**Sus scrofa MT-CYB, Cytochrome b**

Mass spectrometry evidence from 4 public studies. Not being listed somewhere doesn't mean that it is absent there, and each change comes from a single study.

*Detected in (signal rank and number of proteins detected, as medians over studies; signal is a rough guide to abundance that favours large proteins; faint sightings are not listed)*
heart [no. 320 of 2400 (1 study)]
heart left ventricle [no. 880 of 3500 (1 study)]
pancreatic ductal organoids [no. 4000 of 8300 (1 study)]
caudate nucleus [no. 3500 of 5100 (1 study)]